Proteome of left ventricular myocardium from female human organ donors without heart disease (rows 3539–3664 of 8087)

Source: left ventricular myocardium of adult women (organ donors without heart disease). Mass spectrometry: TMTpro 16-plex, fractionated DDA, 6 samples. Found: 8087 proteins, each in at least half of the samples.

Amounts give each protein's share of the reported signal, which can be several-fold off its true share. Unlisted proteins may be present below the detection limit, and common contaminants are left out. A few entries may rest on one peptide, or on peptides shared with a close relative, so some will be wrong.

{"rank": 3539, "gene_name": "SERPINA5", "accession": "P05154", "description": "Plasma serine protease inhibitor", "amount (ppm)": 23}
{"rank": 3540, "gene_name": "TMEM192", "accession": "Q8IY95", "description": "Transmembrane protein 192", "amount (ppm)": 23}
{"rank": 3541, "gene_name": "L1CAM", "accession": "P32004", "description": "Neural cell adhesion molecule L1", "amount (ppm)": 23}
{"rank": 3542, "gene_name": "GBA", "accession": "GBA", "description": "", "amount (ppm)": 23}
{"rank": 3543, "gene_name": "LZTFL1", "accession": "Q9NQ48", "description": "Leucine zipper transcription factor-like protein 1", "amount (ppm)": 23}
{"rank": 3544, "gene_name": "BOLA1", "accession": "Q9Y3E2", "description": "BolA-like protein 1", "amount (ppm)": 23}
{"rank": 3545, "gene_name": "FKBP7", "accession": "Q9Y680", "description": "Peptidyl-prolyl cis-trans isomerase FKBP7", "amount (ppm)": 23}
{"rank": 3546, "gene_name": "SEC61B", "accession": "P60468", "description": "Protein transport protein Sec61 subunit beta", "amount (ppm)": 23}
{"rank": 3547, "gene_name": "EML3", "accession": "Q32P44", "description": "Echinoderm microtubule-associated protein-like 3", "amount (ppm)": 23}
{"rank": 3548, "gene_name": "PABPC1", "accession": "P11940", "description": "Polyadenylate-binding protein 1", "amount (ppm)": 23}
{"rank": 3549, "gene_name": "PFDN4", "accession": "Q9NQP4", "description": "Prefoldin subunit 4", "amount (ppm)": 23}
{"rank": 3550, "gene_name": "MRPS24", "accession": "Q96EL2", "description": "Small ribosomal subunit protein uS3m", "amount (ppm)": 23}
{"rank": 3551, "gene_name": "DYNLT1", "accession": "P63172", "description": "Dynein light chain Tctex-type 1", "amount (ppm)": 23}
{"rank": 3552, "gene_name": "PPP1R3G", "accession": "B7ZBB8", "description": "Protein phosphatase 1 regulatory subunit 3G", "amount (ppm)": 23}
{"rank": 3553, "gene_name": "GSTM4", "accession": "Q03013", "description": "Glutathione S-transferase Mu 4", "amount (ppm)": 23}
{"rank": 3554, "gene_name": "CD151", "accession": "P48509", "description": "CD151 antigen", "amount (ppm)": 23}
{"rank": 3555, "gene_name": "NUMB", "accession": "P49757", "description": "Protein numb homolog", "amount (ppm)": 23}
{"rank": 3556, "gene_name": "DDX42", "accession": "Q86XP3", "description": "ATP-dependent RNA helicase DDX42", "amount (ppm)": 23}
{"rank": 3557, "gene_name": "CBFB", "accession": "Q13951", "description": "Core-binding factor subunit beta", "amount (ppm)": 23}
{"rank": 3558, "gene_name": "RAPH1", "accession": "Q70E73", "description": "Ras-associated and pleckstrin homology domains-containing protein 1", "amount (ppm)": 23}
{"rank": 3559, "gene_name": "NDUFC1", "accession": "O43677", "description": "NADH dehydrogenase [ubiquinone] 1 subunit C1, mitochondrial", "amount (ppm)": 23}
{"rank": 3560, "gene_name": "PPIP5K2", "accession": "O43314", "description": "Inositol hexakisphosphate and diphosphoinositol-pentakisphosphate kinase 2", "amount (ppm)": 23}
{"rank": 3561, "gene_name": "SRPK2", "accession": "P78362", "description": "SRSF protein kinase 2", "amount (ppm)": 23}
{"rank": 3562, "gene_name": "ANKHD1", "accession": "Q8IWZ3", "description": "Ankyrin repeat and KH domain-containing protein 1", "amount (ppm)": 23}
{"rank": 3563, "gene_name": "CTPS2", "accession": "Q9NRF8", "description": "CTP synthase 2", "amount (ppm)": 23}
{"rank": 3564, "gene_name": "PGGT1B", "accession": "P53609", "description": "Geranylgeranyl transferase type-1 subunit beta", "amount (ppm)": 23}
{"rank": 3565, "gene_name": "HIKESHI", "accession": "Q53FT3", "description": "Protein Hikeshi", "amount (ppm)": 23}
{"rank": 3566, "gene_name": "OAS3", "accession": "Q9Y6K5", "description": "2'-5'-oligoadenylate synthase 3", "amount (ppm)": 23}
{"rank": 3567, "gene_name": "HSBP1", "accession": "O75506", "description": "Heat shock factor-binding protein 1", "amount (ppm)": 23}
{"rank": 3568, "gene_name": "TNFAIP2", "accession": "Q03169", "description": "Tumor necrosis factor alpha-induced protein 2", "amount (ppm)": 23}
{"rank": 3569, "gene_name": "CEP170", "accession": "Q5SW79", "description": "Centrosomal protein of 170 kDa", "amount (ppm)": 23}
{"rank": 3570, "gene_name": "PSMB8", "accession": "P28062", "description": "Proteasome subunit beta type-8", "amount (ppm)": 23}
{"rank": 3571, "gene_name": "BAX", "accession": "Q07812", "description": "Apoptosis regulator BAX", "amount (ppm)": 23}
{"rank": 3572, "gene_name": "TBC1D24", "accession": "Q9ULP9", "description": "TBC1 domain family member 24", "amount (ppm)": 23}
{"rank": 3573, "gene_name": "ZHX2", "accession": "Q9Y6X8", "description": "Zinc fingers and homeoboxes protein 2", "amount (ppm)": 23}
{"rank": 3574, "gene_name": "EIF2B5", "accession": "Q13144", "description": "Translation initiation factor eIF2B subunit epsilon", "amount (ppm)": 23}
{"rank": 3575, "gene_name": "ALPK2", "accession": "Q86TB3", "description": "Alpha-protein kinase 2", "amount (ppm)": 23}
{"rank": 3576, "gene_name": "BCAR1", "accession": "P56945", "description": "Breast cancer anti-estrogen resistance protein 1", "amount (ppm)": 23}
{"rank": 3577, "gene_name": "ZNRD2", "accession": "O60232", "description": "Protein ZNRD2", "amount (ppm)": 23}
{"rank": 3578, "gene_name": "RIMOC1", "accession": "A6NDU8", "description": "RAB7A-interacting MON1-CCZ1 complex subunit 1", "amount (ppm)": 23}
{"rank": 3579, "gene_name": "DNAJB2", "accession": "P25686", "description": "DnaJ homolog subfamily B member 2", "amount (ppm)": 23}
{"rank": 3580, "gene_name": "TEX2", "accession": "Q8IWB9", "description": "Testis-expressed protein 2", "amount (ppm)": 23}
{"rank": 3581, "gene_name": "CAMSAP1", "accession": "Q5T5Y3", "description": "Calmodulin-regulated spectrin-associated protein 1", "amount (ppm)": 23}
{"rank": 3582, "gene_name": "CTBP1", "accession": "Q13363", "description": "C-terminal-binding protein 1", "amount (ppm)": 23}
{"rank": 3583, "gene_name": "RALBP1", "accession": "Q15311", "description": "RalA-binding protein 1", "amount (ppm)": 22}
{"rank": 3584, "gene_name": "CHN1", "accession": "P15882", "description": "N-chimaerin", "amount (ppm)": 22}
{"rank": 3585, "gene_name": "ARAF", "accession": "P10398", "description": "Serine/threonine-protein kinase A-Raf", "amount (ppm)": 22}
{"rank": 3586, "gene_name": "GNL1", "accession": "P36915", "description": "Guanine nucleotide-binding protein-like 1", "amount (ppm)": 22}
{"rank": 3587, "gene_name": "TMSB10", "accession": "P63313", "description": "Thymosin beta-10", "amount (ppm)": 22}
{"rank": 3588, "gene_name": "HECW2", "accession": "Q9P2P5", "description": "E3 ubiquitin-protein ligase HECW2", "amount (ppm)": 22}
{"rank": 3589, "gene_name": "WDR45B", "accession": "Q5MNZ6", "description": "WD repeat domain phosphoinositide-interacting protein 3", "amount (ppm)": 22}
{"rank": 3590, "gene_name": "MRAS", "accession": "O14807", "description": "Ras-related protein M-Ras", "amount (ppm)": 22}
{"rank": 3591, "gene_name": "HSD17B11", "accession": "Q8NBQ5", "description": "Estradiol 17-beta-dehydrogenase 11", "amount (ppm)": 22}
{"rank": 3592, "gene_name": "RAB35", "accession": "Q15286", "description": "Ras-related protein Rab-35", "amount (ppm)": 22}
{"rank": 3593, "gene_name": "SCFD2", "accession": "Q8WU76", "description": "Sec1 family domain-containing protein 2", "amount (ppm)": 22}
{"rank": 3594, "gene_name": "CYBRD1", "accession": "Q53TN4", "description": "Plasma membrane ascorbate-dependent reductase CYBRD1", "amount (ppm)": 22}
{"rank": 3595, "gene_name": "EMC4", "accession": "Q5J8M3", "description": "ER membrane protein complex subunit 4", "amount (ppm)": 22}
{"rank": 3596, "gene_name": "ENPP4", "accession": "Q9Y6X5", "description": "Bis(5'-adenosyl)-triphosphatase ENPP4", "amount (ppm)": 22}
{"rank": 3597, "gene_name": "TOMM34", "accession": "Q15785", "description": "Mitochondrial import receptor subunit TOM34", "amount (ppm)": 22}
{"rank": 3598, "gene_name": "TMEM165", "accession": "Q9HC07", "description": "Putative divalent cation/proton antiporter TMEM165", "amount (ppm)": 22}
{"rank": 3599, "gene_name": "MPP2", "accession": "Q14168", "description": "MAGUK p55 subfamily member 2", "amount (ppm)": 22}
{"rank": 3600, "gene_name": "TRAPPC5", "accession": "Q8IUR0", "description": "Trafficking protein particle complex subunit 5", "amount (ppm)": 22}
{"rank": 3601, "gene_name": "CTIF", "accession": "O43310", "description": "CBP80/20-dependent translation initiation factor", "amount (ppm)": 22}
{"rank": 3602, "gene_name": "VARS2", "accession": "Q5ST30", "description": "Valine--tRNA ligase, mitochondrial", "amount (ppm)": 22}
{"rank": 3603, "gene_name": "CKMT1A", "accession": "P12532", "description": "Creatine kinase U-type, mitochondrial", "amount (ppm)": 22}
{"rank": 3604, "gene_name": "PDLIM7", "accession": "Q9NR12", "description": "PDZ and LIM domain protein 7", "amount (ppm)": 22}
{"rank": 3605, "gene_name": "GSK3A", "accession": "P49840", "description": "Glycogen synthase kinase-3 alpha", "amount (ppm)": 22}
{"rank": 3606, "gene_name": "TEX264", "accession": "Q9Y6I9", "description": "Testis-expressed protein 264", "amount (ppm)": 22}
{"rank": 3607, "gene_name": "CYBB", "accession": "P04839", "description": "NADPH oxidase 2", "amount (ppm)": 22}
{"rank": 3608, "gene_name": "AGFG2", "accession": "O95081", "description": "Arf-GAP domain and FG repeat-containing protein 2", "amount (ppm)": 22}
{"rank": 3609, "gene_name": "GNG11", "accession": "P61952", "description": "Guanine nucleotide-binding protein G(I)/G(S)/G(O) subunit gamma-11", "amount (ppm)": 22}
{"rank": 3610, "gene_name": "SH3BP5L", "accession": "Q7L8J4", "description": "SH3 domain-binding protein 5-like", "amount (ppm)": 22}
{"rank": 3611, "gene_name": "CCDC9B", "accession": "Q6ZUT6", "description": "Coiled-coil domain-containing protein 9B", "amount (ppm)": 22}
{"rank": 3612, "gene_name": "TIMM10B", "accession": "Q9Y5J6", "description": "Mitochondrial import inner membrane translocase subunit Tim10 B", "amount (ppm)": 22}
{"rank": 3613, "gene_name": "RRM1", "accession": "P23921", "description": "Ribonucleoside-diphosphate reductase large subunit", "amount (ppm)": 22}
{"rank": 3614, "gene_name": "JAK1", "accession": "P23458", "description": "Tyrosine-protein kinase JAK1", "amount (ppm)": 22}
{"rank": 3615, "gene_name": "SAMD4A", "accession": "Q9UPU9", "description": "Protein Smaug homolog 1", "amount (ppm)": 22}
{"rank": 3616, "gene_name": "OSBP2", "accession": "Q969R2", "description": "Oxysterol-binding protein 2", "amount (ppm)": 22}
{"rank": 3617, "gene_name": "PRNP", "accession": "PRNP", "description": "", "amount (ppm)": 22}
{"rank": 3618, "gene_name": "MCUR1", "accession": "Q96AQ8", "description": "Mitochondrial calcium uniporter regulator 1", "amount (ppm)": 22}
{"rank": 3619, "gene_name": "RNF20", "accession": "Q5VTR2", "description": "E3 ubiquitin-protein ligase BRE1A", "amount (ppm)": 22}
{"rank": 3620, "gene_name": "ZC3H7B", "accession": "Q9UGR2", "description": "Zinc finger CCCH domain-containing protein 7B", "amount (ppm)": 22}
{"rank": 3621, "gene_name": "TPRG1L", "accession": "Q5T0D9", "description": "Tumor protein p63-regulated gene 1-like protein", "amount (ppm)": 22}
{"rank": 3622, "gene_name": "NAA35", "accession": "Q5VZE5", "description": "N-alpha-acetyltransferase 35, NatC auxiliary subunit", "amount (ppm)": 22}
{"rank": 3623, "gene_name": "PHYHD1", "accession": "Q5SRE7", "description": "Phytanoyl-CoA dioxygenase domain-containing protein 1", "amount (ppm)": 22}
{"rank": 3624, "gene_name": "ACOX3", "accession": "O15254", "description": "Peroxisomal acyl-coenzyme A oxidase 3", "amount (ppm)": 22}
{"rank": 3625, "gene_name": "GMPR", "accession": "P36959", "description": "GMP reductase 1", "amount (ppm)": 22}
{"rank": 3626, "gene_name": "GTF2F2", "accession": "P13984", "description": "General transcription factor IIF subunit 2", "amount (ppm)": 22}
{"rank": 3627, "gene_name": "NCDN", "accession": "Q9UBB6", "description": "Neurochondrin", "amount (ppm)": 22}
{"rank": 3628, "gene_name": "PPP1CC", "accession": "P36873", "description": "Serine/threonine-protein phosphatase PP1-gamma catalytic subunit", "amount (ppm)": 22}
{"rank": 3629, "gene_name": "FGD4", "accession": "Q96M96", "description": "FYVE, RhoGEF and PH domain-containing protein 4", "amount (ppm)": 22}
{"rank": 3630, "gene_name": "MRM3", "accession": "Q9HC36", "description": "rRNA methyltransferase 3, mitochondrial", "amount (ppm)": 22}
{"rank": 3631, "gene_name": "LPCAT2", "accession": "Q7L5N7", "description": "Lysophosphatidylcholine acyltransferase 2", "amount (ppm)": 22}
{"rank": 3632, "gene_name": "TAF15", "accession": "Q92804", "description": "TATA-binding protein-associated factor 2N", "amount (ppm)": 22}
{"rank": 3633, "gene_name": "NCSTN", "accession": "Q92542", "description": "Nicastrin", "amount (ppm)": 22}
{"rank": 3634, "gene_name": "TM7SF2", "accession": "O76062", "description": "Delta(14)-sterol reductase TM7SF2", "amount (ppm)": 22}
{"rank": 3635, "gene_name": "TMCO1", "accession": "Q9UM00", "description": "Calcium load-activated calcium channel", "amount (ppm)": 22}
{"rank": 3636, "gene_name": "SRXN1", "accession": "Q9BYN0", "description": "Sulfiredoxin-1", "amount (ppm)": 22}
{"rank": 3637, "gene_name": "DUSP13", "accession": "DUSP13", "description": "", "amount (ppm)": 22}
{"rank": 3638, "gene_name": "UBE2B", "accession": "P63146", "description": "Ubiquitin-conjugating enzyme E2 B", "amount (ppm)": 22}
{"rank": 3639, "gene_name": "H3-7", "accession": "Q5TEC6", "description": "Histone H3-7", "amount (ppm)": 22}
{"rank": 3640, "gene_name": "CCDC69", "accession": "A6NI79", "description": "Coiled-coil domain-containing protein 69", "amount (ppm)": 22}
{"rank": 3641, "gene_name": "F10", "accession": "P00742", "description": "Coagulation factor X", "amount (ppm)": 22}
{"rank": 3642, "gene_name": "HDAC2", "accession": "Q92769", "description": "Histone deacetylase 2", "amount (ppm)": 22}
{"rank": 3643, "gene_name": "FARP1", "accession": "Q9Y4F1", "description": "FERM, ARHGEF and pleckstrin domain-containing protein 1", "amount (ppm)": 21}
{"rank": 3644, "gene_name": "UROD", "accession": "P06132", "description": "Uroporphyrinogen decarboxylase", "amount (ppm)": 21}
{"rank": 3645, "gene_name": "C12orf57", "accession": "Q99622", "description": "Protein C10", "amount (ppm)": 21}
{"rank": 3646, "gene_name": "PCOLCE", "accession": "Q15113", "description": "Procollagen C-endopeptidase enhancer 1", "amount (ppm)": 21}
{"rank": 3647, "gene_name": "RANBP6", "accession": "O60518", "description": "Ran-binding protein 6", "amount (ppm)": 21}
{"rank": 3648, "gene_name": "PEX14", "accession": "O75381", "description": "Peroxisomal membrane protein PEX14", "amount (ppm)": 21}
{"rank": 3649, "gene_name": "SEPTIN6", "accession": "Q14141", "description": "Septin-6", "amount (ppm)": 21}
{"rank": 3650, "gene_name": "MME", "accession": "P08473", "description": "Neprilysin", "amount (ppm)": 21}
{"rank": 3651, "gene_name": "PNPLA8", "accession": "Q9NP80", "description": "Calcium-independent phospholipase A2-gamma", "amount (ppm)": 21}
{"rank": 3652, "gene_name": "SFRP1", "accession": "Q8N474", "description": "Secreted frizzled-related protein 1", "amount (ppm)": 21}
{"rank": 3653, "gene_name": "PPP2R3A", "accession": "Q06190", "description": "Serine/threonine-protein phosphatase 2A regulatory subunit B'' subunit alpha", "amount (ppm)": 21}
{"rank": 3654, "gene_name": "PACS2", "accession": "Q86VP3", "description": "Phosphofurin acidic cluster sorting protein 2", "amount (ppm)": 21}
{"rank": 3655, "gene_name": "TRAPPC11", "accession": "Q7Z392", "description": "Trafficking protein particle complex subunit 11", "amount (ppm)": 21}
{"rank": 3656, "gene_name": "ALG11", "accession": "Q2TAA5", "description": "GDP-Man:Man(3)GlcNAc(2)-PP-Dol alpha-1,2-mannosyltransferase", "amount (ppm)": 21}
{"rank": 3657, "gene_name": "CBX1", "accession": "P83916", "description": "Chromobox protein homolog 1", "amount (ppm)": 21}
{"rank": 3658, "gene_name": "ADAM15", "accession": "Q13444", "description": "Disintegrin and metalloproteinase domain-containing protein 15", "amount (ppm)": 21}
{"rank": 3659, "gene_name": "SRSF6", "accession": "Q13247", "description": "Serine/arginine-rich splicing factor 6", "amount (ppm)": 21}
{"rank": 3660, "gene_name": "C1QA", "accession": "P02745", "description": "Complement C1q subcomponent subunit A", "amount (ppm)": 21}
{"rank": 3661, "gene_name": "MIF4GD", "accession": "A9UHW6", "description": "MIF4G domain-containing protein", "amount (ppm)": 21}
{"rank": 3662, "gene_name": "MBP", "accession": "P02686", "description": "Myelin basic protein", "amount (ppm)": 21}
{"rank": 3663, "gene_name": "NRIP2", "accession": "Q9BQI9", "description": "Nuclear receptor-interacting protein 2", "amount (ppm)": 21}
{"rank": 3664, "gene_name": "CMA1", "accession": "P23946", "description": "Chymase", "amount (ppm)": 21}